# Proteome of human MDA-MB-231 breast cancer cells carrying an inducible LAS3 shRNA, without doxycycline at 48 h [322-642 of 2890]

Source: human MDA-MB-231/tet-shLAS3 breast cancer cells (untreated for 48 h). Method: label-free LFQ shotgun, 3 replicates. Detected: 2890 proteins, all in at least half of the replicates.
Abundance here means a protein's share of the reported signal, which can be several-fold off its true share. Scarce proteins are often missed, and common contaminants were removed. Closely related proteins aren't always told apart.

322. DHX15; 0.058%
323. S100A4; 0.058%
324. SLC25A5; 0.057%
325. NUDC; 0.057%
326. SRSF3; 0.057%
327. ARHGDIB; 0.057%
328. RPL27; 0.057%
329. SRSF1; 0.057%
330. HUWE1; 0.057%
331. CACYBP; 0.057%
332. RPL22; 0.056%
333. ILF2; 0.056%
334. ACOT7; 0.056%
335. RBBP7; 0.056%
336. DSTN; 0.056%
337. HNRNPH3; 0.055%
338. DNAJA1; 0.055%
339. RPS27/RPS27L; 0.055%
340. PPIB; 0.054%
341. PARK7; 0.054%
342. IMMT; 0.054%
343. SLC3A2; 0.054%
344. CSDE1; 0.054%
345. TUBA1A/TUBA3D/TUBA3C; 0.054%
346. ESYT1; 0.054%
347. PAICS; 0.053%
348. TXNDC5; 0.053%
349. SLC2A1; 0.053%
350. PSMA1; 0.053%
351. SH3BGRL3; 0.052%
352. RPS15A; 0.052%
353. RNH1; 0.052%
354. SSRP1; 0.052%
355. PSMA7; 0.052%
356. EFTUD2; 0.052%
357. PAFAH1B1; 0.052%
358. RPL31; 0.052%
359. TPD52L2; 0.052%
360. TXNRD1; 0.051%
361. PRPF8; 0.051%
362. PHB1; 0.051%
363. RPS19; 0.051%
364. C1QBP; 0.051%
365. SLC25A3; 0.051%
366. FABP5; 0.051%
367. CLIC4; 0.051%
368. SF3B2; 0.051%
369. NIBAN2; 0.051%
370. S100A11; 0.051%
371. RPL19; 0.051%
372. ANXA3; 0.05%
373. MAP4; 0.05%
374. PCNA; 0.05%
375. ALYREF; 0.05%
376. RPL9; 0.05%
377. ARCN1; 0.049%
378. GARS1; 0.049%
379. MACROH2A1; 0.049%
380. TPT1; 0.049%
381. KTN1; 0.049%
382. EIF3F; 0.049%
383. EIF3I; 0.049%
384. DDX21; 0.049%
385. RPL28; 0.049%
386. CKAP4; 0.048%
387. CAPG; 0.048%
388. PPP2CA; 0.048%
389. FBL; 0.048%
390. RAB14; 0.048%
391. XPO1; 0.048%
392. ACTR2; 0.048%
393. TPM3; 0.048%
394. SNRPD1; 0.048%
395. PGD; 0.048%
396. CD59; 0.047%
397. CDV3; 0.047%
398. NPEPPS; 0.047%
399. CAV1; 0.047%
400. HDLBP; 0.047%
401. STMN1; 0.047%
402. TFRC; 0.047%
403. TMPO; 0.047%
404. RAB1B; 0.046%
405. SF3B1; 0.046%
406. TOP1; 0.046%
407. SFN; 0.046%
408. RTN4; 0.046%
409. PDLIM1; 0.046%
410. TNPO1; 0.045%
411. EIF3M; 0.045%
412. CAPZB; 0.045%
413. RPL14; 0.045%
414. CKAP5; 0.045%
415. CAPRIN1; 0.045%
416. FUS; 0.045%
417. BASP1; 0.045%
418. COPB2; 0.044%
419. PDIA6; 0.044%
420. EIF4E; 0.044%
421. RANGAP1; 0.044%
422. ATL3; 0.044%
423. PSMC4; 0.044%
424. NSFL1C; 0.044%
425. DEK; 0.044%
426. COPG1; 0.043%
427. MYO1C; 0.043%
428. HDGF; 0.043%
429. TUBB6; 0.043%
430. RBM3; 0.043%
431. RBM14; 0.043%
432. PSMA6; 0.043%
433. TRIM25; 0.042%
434. QARS1; 0.042%
435. ZNF185; 0.042%
436. LAP3; 0.042%
437. FEN1; 0.042%
438. MDH1; 0.042%
439. SPANXB1; 0.042%
440. PGM1; 0.042%
441. SERPINB1; 0.042%
442. CAD; 0.042%
443. EIF2S3/EIF2S3B; 0.042%
444. SNRNP200; 0.042%
445. RPS13; 0.041%
446. HYOU1; 0.041%
447. LUC7L2; 0.041%
448. EDF1; 0.041%
449. SHMT2; 0.041%
450. RPS20; 0.041%
451. CDK1; 0.041%
452. EIF3D; 0.04%
453. ACAT1; 0.04%
454. RBM39; 0.04%
455. HSPA6/HSPA7; 0.04%
456. RPL27A; 0.04%
457. PSMC1; 0.04%
458. FH; 0.04%
459. CBX3; 0.039%
460. LRRC59; 0.039%
461. RUVBL2; 0.039%
462. LIMA1; 0.039%
463. ABCE1; 0.039%
464. ITGA3; 0.039%
465. AIMP1; 0.038%
466. BSG; 0.038%
467. AKR1B1; 0.038%
468. GNB2; 0.038%
469. RPLP1; 0.038%
470. RPL24; 0.038%
471. H2AZ2/H2AZ1; 0.038%
472. RALY; 0.038%
473. RPS25; 0.038%
474. UQCRC1; 0.037%
475. ABCC1; 0.037%
476. ANXA11; 0.037%
477. NAPA; 0.037%
478. MVP; 0.037%
479. SSR4; 0.037%
480. SF3B3; 0.037%
481. NME2/NME2P1; 0.037%
482. PNP; 0.037%
483. VPS35; 0.037%
484. MARS1; 0.037%
485. ESD; 0.036%
486. YWHAH; 0.036%
487. GSTO1; 0.036%
488. ABCF1; 0.036%
489. ENO2; 0.036%
490. HK1; 0.036%
491. EIF3E; 0.036%
492. ASNS; 0.036%
493. SEPTIN2; 0.035%
494. PSMD12; 0.035%
495. RPL23A; 0.035%
496. CPNE1; 0.035%
497. LARS1; 0.035%
498. KPNA2; 0.035%
499. TWF2; 0.035%
500. FKBP3; 0.035%
501. EIF4A3; 0.035%
502. BAG6; 0.035%
503. PSMD13; 0.035%
504. LTA4H; 0.035%
505. TUBA1C; 0.035%
506. MAPRE1; 0.035%
507. PSMC3; 0.035%
508. PSMC6; 0.034%
509. CDC42; 0.034%
510. OLA1; 0.034%
511. ATIC; 0.034%
512. SMC1A; 0.034%
513. AP2A1; 0.034%
514. PSMC2; 0.034%
515. ALDH18A1; 0.034%
516. PDLIM5; 0.033%
517. PDLIM7; 0.033%
518. ADK; 0.033%
519. GDI1; 0.033%
520. APEX1; 0.033%
521. TUBB3; 0.033%
522. CSNK2A1/CSNK2A3; 0.033%
523. ADGRE5; 0.033%
524. U2AF2; 0.033%
525. RAB11B; 0.033%
526. RPS6; 0.033%
527. RPN2; 0.033%
528. CPOX; 0.033%
529. RPS23; 0.033%
530. ALDH9A1; 0.033%
531. UPF1; 0.032%
532. HPCAL1; 0.032%
533. NASP; 0.032%
534. YWHAG; 0.032%
535. PNN; 0.032%
536. PRPF19; 0.032%
537. CSRP1; 0.032%
538. DCTN1; 0.032%
539. SEC13; 0.032%
540. AHSA1; 0.032%
541. RPS24; 0.032%
542. DDX6; 0.032%
543. PYGL; 0.032%
544. BTF3; 0.032%
545. GART; 0.032%
546. EIF4B; 0.032%
547. CAT; 0.032%
548. EIF3L; 0.031%
549. GBE1; 0.031%
550. SMC4; 0.031%
551. NDRG1; 0.031%
552. ANXA7; 0.031%
553. SRRM2; 0.031%
554. GOT1; 0.031%
555. SWAP70; 0.031%
556. MAT2A; 0.031%
557. VAT1; 0.031%
558. RUVBL1; 0.03%
559. OAT; 0.03%
560. PSMB3; 0.03%
561. STRAP; 0.03%
562. AARS1; 0.03%
563. SEPTIN7; 0.03%
564. SARS1; 0.03%
565. HNRNPUL1; 0.03%
566. RPS5; 0.03%
567. SRRT; 0.03%
568. CYB5R3; 0.03%
569. CBR1; 0.029%
570. GCN1; 0.029%
571. TBCA; 0.029%
572. DBI; 0.029%
573. HMGB3; 0.029%
574. TAF15; 0.029%
575. MKI67; 0.029%
576. RAC1/RAC3; 0.029%
577. WARS1; 0.029%
578. VDAC3; 0.029%
579. PLRG1; 0.028%
580. PRPS1; 0.028%
581. ARPC4; 0.028%
582. TOP2A; 0.028%
583. EIF3J; 0.028%
584. ANP32B; 0.028%
585. PAK2; 0.028%
586. SEC31A; 0.028%
587. SNRPN/SNRPB; 0.028%
588. EIF2S2; 0.028%
589. HNRNPDL; 0.028%
590. CTSB; 0.028%
591. UCHL3; 0.028%
592. BAG2; 0.028%
593. UHRF1; 0.028%
594. TRA2B; 0.027%
595. JPT1; 0.027%
596. DCTN2; 0.027%
597. SNRNP70; 0.027%
598. HARS1; 0.027%
599. RBM8A; 0.027%
600. DDX46; 0.027%
601. GFPT1; 0.027%
602. EIF1; 0.027%
603. ETF1; 0.027%
604. SRP14; 0.027%
605. YARS1; 0.027%
606. PAFAH1B2; 0.027%
607. TSFM; 0.027%
608. PSMA4; 0.027%
609. EIF3G; 0.027%
610. CAST; 0.027%
611. PRDX5; 0.027%
612. GMPS; 0.027%
613. PSAT1; 0.026%
614. DAZAP1; 0.026%
615. USP5; 0.026%
616. MACF1; 0.026%
617. COPS4; 0.026%
618. ANP32A; 0.026%
619. EIF5; 0.026%
620. ACTR1A; 0.026%
621. LYAR; 0.026%
622. BCAP31; 0.026%
623. MTPN; 0.025%
624. SRSF7; 0.025%
625. CTTN; 0.025%
626. METAP2; 0.025%
627. PSMB6; 0.025%
628. LGALS3; 0.025%
629. THRAP3; 0.025%
630. ATP5F1C; 0.025%
631. DNM1L; 0.025%
632. TUBB8; 0.025%
633. RTCB; 0.025%
634. PUF60; 0.025%
635. CORO1C; 0.025%
636. RPL11; 0.025%
637. SUGT1; 0.025%
638. ERP29; 0.025%
639. SMS; 0.024%
640. H2AC21; 0.024%
641. SEPTIN11; 0.024%
642. RPL36AL/RPL36A; 0.024%